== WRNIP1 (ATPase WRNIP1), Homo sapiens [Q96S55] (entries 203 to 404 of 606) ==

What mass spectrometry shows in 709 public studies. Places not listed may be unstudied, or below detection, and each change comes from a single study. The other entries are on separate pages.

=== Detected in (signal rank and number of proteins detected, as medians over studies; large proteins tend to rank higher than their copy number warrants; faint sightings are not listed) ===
* Kasumi-1 cells | #2200 of 4500 (3 studies, 1800 to 2400)
* OV231 cells | #2800 of 7200 (1 study)
* Mono-Mac-6 cells | #2500 of 6000 (1 study)
* SW48 cells | #1900 of 3400 (1 study)
* KM12C cells | #2700 of 6800 (1 study)
* MV4-11 cells | #2800 of 7000 (4 studies, 2400 to 3900)
* A375 cells | #2800 of 7100 (6 studies, 2400 to 3300)
* Ishikawa cells | #2700 of 6800 (1 study)
* KM12SM cells | #2700 of 6700 (1 study)
* SK-N-BE(2) cells (Homo sapiens with Human alphaherpesvirus 3) | #2500 of 5600 (1 study)
* SK-BR-3 cells | #2500 of 5700 (2 studies, 2200 to 2800)
* KBM-7 cells | #2900 of 7500 (1 study)
* mammary epithelial and breast cancer cell lines | #2200 of 4300 (1 study)
* lentoid bodies | #3100 of 8700 (1 study)
* JeKo-1 cells | #2500 of 5500 (1 study)
* AC16 cells (Homo sapiens with Severe acute respiratory syndrome coronavirus 2) | #2200 of 4400 (1 study)
* Panc-1 cells | #2700 of 6600 (5 studies, 2100 to 3100)
* transplanted colon organoids | #2300 of 4700 (1 study)
* MFM223 and MDA-MB-231 cells | #2800 of 6900 (1 study)
* K562 cells | #2700 of 6100 (21 studies, middle half 1900 to 3000)
* MCF7-TR cells | #1900 of 3100 (1 study)
* SNU-387 cells | #2700 of 6300 (2 studies, 2600 to 2800)
* HMC3 cells | #3100 of 8100 (2 studies, 3000 to 3100)
* cultured cancer cells | #3100 of 8300 (1 study)
* RS4;11 cells | #2600 of 5800 (1 study)
* MOLT-4 cells | #2600 of 5600 (2 studies, 1500 to 3600)
* patient-derived tumoroids | #2800 of 6600 (1 study)
* lung tumor | #2800 of 6800 (2 studies, 2200 to 3500)
* RC-K8 cells | #3000 of 7800 (1 study)
* LS1034 cells | #3100 of 7900 (1 study)
* skeletal muscle | #2500 of 5100 (1 study)
* iPSC-derived cortical neurons | #2500 of 5500 (2 studies, 1700 to 3400)
* cartilage chondrocytes | #1900 of 3100 (1 study)
* lung adenocarcinoma cells | #2900 of 7100 (2 studies, 2000 to 3800)
* EBC-1 cells | #2900 of 7100 (1 study)
* naive T cells | #2600 of 5400 (1 study)
* skull bone marrow | #2300 of 4300 (1 study)
* MOLM-13 cells | #2700 of 5800 (3 studies, 1400 to 4000)
* H4 cells | #2500 of 5100 (1 study)
* acute myeloid leukemia cells | #2300 of 4300 (1 study)
* P12-ICHIKAWA cells | #2000 of 3300 (1 study)
* IMR-90 cells | #3000 of 7500 (1 study)
* articular chondrocytes | #3000 of 7200 (1 study)
* CD34+ bone marrow cells | #2200 of 4100 (1 study)
* HEK293A cells | #2300 of 4400 (1 study)
* A431/CCKBR cells | #2100 of 3500 (1 study)
* OVSAHO cells | #2500 of 5000 (1 study)
* breast tumor | #2400 of 4700 (4 studies, 1900 to 3100)
* kidney | #2800 of 6400 (1 study)
* NCI-H1568 cells | #3000 of 7200 (1 study)
* keratinocytes | #2300 of 4200 (1 study)
* PL-21 cells | #2700 of 5700 (1 study)
* colorectal adenoma | #2600 of 5200 (2 studies, 1700 to 3500)
* GAMG cells | #3000 of 7000 (2 studies, 2400 to 3600)
* cervical squamous cell carcinoma cells | #2900 of 6300 (1 study)
* pericytes | #2900 of 6500 (1 study)
* imBMEP-A cells | #2100 of 3500 (1 study)
* PLB-985 cells | #2800 of 5900 (1 study)
* SCC-25 cells | #2100 of 3300 (1 study)
* mesenchymal stem cells | #3000 of 6900 (2 studies, 2600 to 3400)
* HPAC cells | #2800 of 6100 (1 study)
* limbal epithelial stem cells | #2300 of 4100 (1 study)
* OCI-Ly1 cells | #3200 of 7900 (1 study)
* Huh7 cells (Homo sapiens with MERS coronavirus) | #3000 of 6900 (1 study)
* endothelial colony forming cells | #3400 of 8300 (1 study)
* THP-1 cells | #2900 of 6100 (7 studies, 1900 to 4100)
* SKM-1 cells | #2900 of 6000 (1 study)
* cortical organoids | #2600 of 4900 (4 studies, 1500 to 2800)
* colon | #2800 of 5600 (2 studies, 1800 to 3800)
* HSC-6 cells | #2100 of 3200 (1 study)
* pericytes (Homo sapiens with Severe acute respiratory syndrome coronavirus 2) | #3000 of 6500 (1 study)
* pericytes (Homo sapiens with Human immunodeficiency virus 1 with Severe acute respiratory syndrome coronavirus 2) | #3000 of 6500 (1 study)
* HEL92.1.7 cells | #2800 of 5800 (1 study)
* OCI-AML5 cells | #2900 of 5900 (1 study)
* tumor pericytes | #2800 of 5600 (1 study)
* HLE-B3 cells | #2500 of 4600 (1 study)
* U937 cells | #2900 of 6100 (4 studies, 2600 to 3300)
* SeAx cells | #2200 of 3500 (1 study)
* ovarian tumor | #3200 of 7300 (3 studies, 2200 to 4300)
* brain | #3000 of 6300 (1 study)
* NCI-H1975 cells | #3400 of 7900 (1 study)
* HepAD38 cells | #2500 of 4400 (1 study)
* embryoid bodies | #3200 of 7200 (1 study)
* D283 Med cells | #3700 of 9600 (1 study)
* kidney tubules | #2700 of 5000 (1 study)
* ovarian clear cell carcinoma cells | #3000 of 6100 (1 study)
* TIG-3 cells | #3100 of 6700 (1 study)
* AC16 cells | #3100 of 6500 (2 studies, 2400 to 3700)
* NCI-H23 cells | #3000 of 6100 (2 studies, 1600 to 4300)
* ML-2 cells | #2900 of 5800 (1 study)
* esophagus | #2900 of 5800 (3 studies, 1000 to 3800)
* HFFF-TERT fibroblasts (Homo sapiens with human cytomegalovirus) | #3300 of 7300 (1 study)
* PEER cells | #2200 of 3400 (1 study)
* N/TERT-1 keratinocytes | #3200 of 6900 (1 study)
* SK-N-BE(2)-C cells | #2600 of 4700 (1 study)
* HaCaT cells | #3200 of 7100 (4 studies, 2600 to 4200)
* KM12L4a cells | #2900 of 5600 (1 study)
* A673 cells | #3000 of 5900 (2 studies, 2400 to 3500)
* fibroblasts (Homo sapiens with Murine respirovirus) | #3300 of 7300 (1 study)
* pelvis | #2800 of 5400 (1 study)
* head and neck squamous cell carcinoma tumor | #3700 of 9200 (1 study)
* HGEK-16 gingival keratinocytes | #2100 of 3100 (1 study)
* MAST109 cells | #3600 of 8700 (1 study)
* HGEK-16 gingival keratinocytes (Homo sapiens with Aggregatibacter actinomycetemcomitans) | #2200 of 3300 (1 study)
* fibroblasts (Homo sapiens with human cytomegalovirus) | #3200 of 6600 (1 study)
* OVCAR-3 cells | #3600 of 8700 (2 studies, 3500 to 3800)
* SCC61 cells | #2300 of 3300 (1 study)
* HGEK-16 gingival keratinocytes (Homo sapiens with Aggregatibacter aphrophilus with Aggregatibacter actinomycetemcomitans) | #2300 of 3300 (1 study)
* A549 cells (Homo sapiens with Influenza A virus) | #3700 of 8600 (3 studies, 2500 to 4000)
* liver | #3100 of 6100 (3 studies, 350 to 4500)
* midbrain organoids | #3100 of 6300 (1 study)
* iPSC-derived midbrain dopaminergic neurons | #3300 of 6800 (2 studies, 2900 to 3600)
* differentiated neural progenitor cells | #3100 of 5900 (1 study)
* lung | #3700 of 8800 (3 studies, 2300 to 3900)
* KCNR cells | #3700 of 8700 (1 study)
* Ewing sarcoma xenograft tumors (Homo sapiens with Mus musculus) | #3000 of 5600 (1 study)
* fibroblasts | #3400 of 7300 (3 studies, 3300 to 4100)
* COR-L24 cells | #3700 of 8500 (1 study)
* HGEK-16 gingival keratinocytes (Homo sapiens with Aggregatibacter aphrophilus) | #2300 of 3300 (1 study)
* prefrontal cortex | #3700 of 8500 (1 study)
* SKOV3-IP1 cells | #3200 of 6300 (1 study)
* luminal progenitor cells | #3100 of 5800 (1 study)
* SK-MEL-2 cells | #3300 of 6600 (1 study)
* Ramos cells | #3300 of 6700 (2 studies, 2900 to 3800)
* iPSC-derived podocytes | #2400 of 3400 (1 study)
* enteroids | #3200 of 6300 (1 study)
* 1BR3-hTERT cells | #3500 of 7400 (1 study)
* A1847 cells | #2700 of 4400 (1 study)
* HUVEC | #3500 of 7500 (4 studies, 3400 to 3900)
* EOL-1 cells | #3100 of 5900 (1 study)
* cancer-associated fibroblasts | #3400 of 6700 (2 studies, 3200 to 3500)
* MDA-MB-415 cells | #2600 of 4000 (1 study)
* OKF6/TERT1 cells | #2700 of 4100 (1 study)
* NCI-H2030 cells | #3100 of 5600 (2 studies, 3000 to 3300)
* cerebellum | #2600 of 3800 (1 study)
* Caco-2 cells (Homo sapiens with Severe acute respiratory syndrome coronavirus 2) | #3000 of 5200 (3 studies, 2600 to 3100)
* VCaP cells | #3300 of 6300 (2 studies, 3100 to 3500)
* TT cells | #3800 of 8100 (1 study)
* SK-HEP-1 cells | #2500 of 3600 (1 study)
* Huh7 xenograft tumor (Homo sapiens with Mus musculus) | #2800 of 4400 (1 study)
* neural stem cells | #3900 of 8400 (2 studies, 3700 to 4000)
* liver metastasis | #3500 of 7000 (1 study)
* colorectal tumor | #3800 of 8000 (2 studies)
* HFFF-TERT fibroblasts (Homo sapiens with Human betaherpesvirus 5) | #3500 of 7000 (2 studies, 3500 to 3600)
* CD8+ CAR-T cells | #3400 of 6400 (1 study)
* foreskin fibroblasts | #3600 of 7200 (1 study)
* fibroblasts (Homo sapiens with Human betaherpesvirus 5) | #3500 of 6900 (1 study)
* pancreatic duct-like organoids | #3100 of 5200 (2 studies, 2800 to 3400)
* A549 cells (Homo sapiens with Simian adenovirus Y25 with Severe acute respiratory syndrome coronavirus 2) | #3400 of 6400 (1 study)
* A549-ACE2 cells (Homo sapiens with Severe acute respiratory syndrome coronavirus 2) | #3300 of 5700 (2 studies, 2200 to 4400)
* PC-3 cells | #3600 of 6900 (7 studies, 2600 to 4700)
* brain organoids (Homo sapiens with Oropouche virus) | #3100 of 5200 (1 study)
* cardiac organoids | #3000 of 5000 (2 studies, 2000 to 4100)
* hTERT RPE-1 cells | #3800 of 7800 (2 studies, 3000 to 4700)
* A549-ACE2 cells | #3300 of 5700 (2 studies, 2200 to 4400)
* iPSC-derived cardiomyocytes | #3400 of 6200 (3 studies, 3100 to 4000)
* metastatic pancreatic ductal adenocarcinoma tumor | #3600 of 7000 (1 study)
* aortic endothelial cells | #4000 of 8600 (1 study)
* Huh7 cells | #3800 of 7500 (8 studies, middle half 3100 to 4400)
* BT-549 cells | #3600 of 7000 (3 studies, 2600 to 4200)
* granulosa cells | #3300 of 5700 (1 study)
* EA.hy926 cells | #3900 of 7900 (2 studies)
* liver sinusoidal endothelial cells | #3600 of 6800 (1 study)
* Ewing sarcoma cells | #3800 of 7300 (1 study)
* skull | #3100 of 5100 (1 study)
* vertebra | #3400 of 5700 (1 study)
* craniopharyngioma | #3200 of 5300 (1 study)
* MM.1S cells | #3700 of 6800 (5 studies, 2700 to 4500)
* 293T cells (Homo sapiens with Severe acute respiratory syndrome coronavirus 2) | #3900 of 7600 (1 study)
* BT40 cells | #3000 of 4600 (1 study)
* CD4+CCR6+ T cells | #3200 of 5000 (1 study)
* skin-derived mast cells | #2800 of 4100 (1 study)
* 293T cells | #3900 of 7600 (1 study)
* skin | #3100 of 4800 (3 studies, 2600 to 3200)
* iPSC-derived myoblasts | #3400 of 5700 (1 study)
* CD4+ T cells | #3900 of 7700 (2 studies, 3800 to 4100)
* intestinal organoid monolayers (Homo sapiens with microbial community) | #3600 of 6300 (1 study)
* SIG-M5 cells | #3400 of 5800 (1 study)
* SK-OV-3 cells | #3100 of 4900 (2 studies)
* glioblastoma cells | #3800 of 7200 (3 studies, 3200 to 6000)
* Mast97 cells | #4200 of 8700 (1 study)
* peripheral blood mononuclear cells | #3500 of 5900 (3 studies, 1100 to 3500)
* T cells | #3300 of 5300 (2 studies, 3100 to 3500)
* brain endothelial cells | #4200 of 8500 (1 study)
* anterior lens capsule | #3400 of 5500 (1 study)
* valve interstitial cells | #4000 of 7600 (1 study)
* LM3 cells | #3300 of 5300 (1 study)
* U2OS cells | #4000 of 7600 (7 studies, 2800 to 4700)
* KYSE-270 cells | #4200 of 8300 (1 study)
* Huh7 cells (Homo sapiens with SARS coronavirus) | #3700 of 6500 (1 study)
* N/TERT keratinocytes | #3200 of 4700 (1 study)
* SK-MEL-147 cells | #4100 of 8000 (1 study)
* HFFF2 cells (Homo sapiens with Human betaherpesvirus 5) | #3800 of 6800 (1 study)
* kidney cortex | #3600 of 6200 (1 study)
* skin fibroblasts | #3500 of 5700 (3 studies, 2400 to 3600)
* iPSC-derived endothelial cells | #3800 of 6700 (1 study)
* HBEC3-KT cells | #3200 of 4600 (1 study)
* liver endothelial cells | #4300 of 8400 (1 study)
* brain microvascular endothelial cells | #3300 of 4900 (3 studies, 2800 to 3500)
* BLM cells | #4100 of 7700 (1 study)
* A549 cells | #4000 of 7300 (18 studies, middle half 3500 to 4200)
* embryonic stem cells | #4300 of 8100 (4 studies, 3100 to 4600)